**PA3268 – Probable TonB-dependent receptor in Pseudomonas aeruginosa**

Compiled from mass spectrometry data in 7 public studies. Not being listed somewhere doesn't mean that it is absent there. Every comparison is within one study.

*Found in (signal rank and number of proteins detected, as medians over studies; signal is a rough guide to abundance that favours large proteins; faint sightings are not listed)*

cultured cells (Pseudomonas aeruginosa with Pseudomonas phage phiKZ)  rank 1600 of 3300 (1 study)
cultured cells  rank 1500 of 2800 (5 studies, 1400 to 2400)
intracellular in epithelial cells (Pseudomonas aeruginosa with Homo sapiens)  rank 1900 of 4200 (1 study)
cultured cells (Pseudomonas aeruginosa with Pseudomonas phage WCHPA-P1)  rank 2100 of 3400 (1 study)

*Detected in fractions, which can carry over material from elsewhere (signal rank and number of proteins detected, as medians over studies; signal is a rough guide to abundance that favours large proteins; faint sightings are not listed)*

cultured cells, membranes  rank 59 of 430 (1 study)
cultured cells, extracellular vesicles  rank 210 of 1200 (1 study)